CLDN6 (Claudin) in Sus scrofa

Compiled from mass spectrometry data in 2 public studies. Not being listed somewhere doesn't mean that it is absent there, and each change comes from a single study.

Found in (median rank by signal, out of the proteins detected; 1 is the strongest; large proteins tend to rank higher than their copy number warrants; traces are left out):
- IPEC-J2 cells  rank 1400 of 2000 (1 study)
- IPEC-J2 cells (Sus scrofa with Salmonella enterica)  rank 1400 of 2100 (1 study)
- pancreatic ductal organoids  rank 4600 of 8300 (1 study)